4-Hydroxyphenylglycine

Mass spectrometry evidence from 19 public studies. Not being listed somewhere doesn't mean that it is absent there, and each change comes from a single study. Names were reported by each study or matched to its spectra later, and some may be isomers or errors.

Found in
- liver (Mus musculus); 3 studies
- blood serum (Homo sapiens); 2 studies
- blood plasma (Homo sapiens); 2 studies
- feces (Homo sapiens); 2 studies
- whole animal (Aphaenogaster picea); 1 study
- protonema (Ceratodon purpureus); 1 study
- root (Cynodon transvaalensis with Belonolaimus longicaudatus); 1 study
- liver (Homo sapiens); 1 study
- urine (Homo sapiens); 1 study
- blood (Homo sapiens); 1 study
- blood serum (Mus musculus with Anaerostipes sp.); 1 study
- blood serum (Mus musculus with Citrobacter portucalensis); 1 study
- urine (Mus musculus with Anaerostipes sp.); 1 study
- urine (Mus musculus with Citrobacter portucalensis); 1 study
- cerebrospinal fluid (Mus musculus); 1 study
- feces (Mus musculus); 1 study
- flag leaf (Triticum aestivum); 1 study
- endosperm (Zea mays); 1 study
- stromatolite mat (microbial community); 1 study